## Rattus norvegicus Rpf2 (Ribosome production factor 2 homolog)

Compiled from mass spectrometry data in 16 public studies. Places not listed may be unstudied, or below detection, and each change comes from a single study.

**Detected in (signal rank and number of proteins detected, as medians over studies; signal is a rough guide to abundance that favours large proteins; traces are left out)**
- heart primordium	#1200 of 7200 (1 study)
- INS-1 cells	#1600 of 5000 (1 study)
- primitive heart tube	#1900 of 7100 (1 study)
- RCS cells	#1600 of 3400 (1 study)
- R28 cells	#1900 of 4200 (1 study)
- cultured neuronal cells	#2300 of 6300 (1 study)
- liver	#2400 of 3400 (2 studies, 2300 to 2500)
- atrial cardiomyocytes	#2700 of 4400 (1 study)
- NR8383 cells	#3700 of 6000 (1 study)
- frontal cortex	#4000 of 6700 (1 study)
- bone marrow mesenchymal stromal cells	#4700 of 7300 (1 study)
- INS-1E cells	#5800 of 10000 (1 study)

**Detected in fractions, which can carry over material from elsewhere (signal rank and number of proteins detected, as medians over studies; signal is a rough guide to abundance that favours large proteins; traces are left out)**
- forebrain, nucleus	#180 of 850 (1 study)
- liver, microsomes	#1500 of 5400 (1 study)
- INS-1E cells, nucleus	#2200 of 9300 (1 study)

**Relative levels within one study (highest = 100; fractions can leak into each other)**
- fractions of INS-1E cells: nucleus 100, whole 15, membranes 9, cytoplasm 3

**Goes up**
- 24 h after oleic acid vs before treatment — lung tissue of rats — 1.6× (n=3)
- Tbx18 transduction vs GFP transduction — neonatal rat ventricular myocytes in culture — 1.5× (n=5)

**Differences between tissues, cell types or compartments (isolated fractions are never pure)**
- nucleus vs total lysate — Rattus norvegicus INS-1E cells — 6.5× higher (n=3)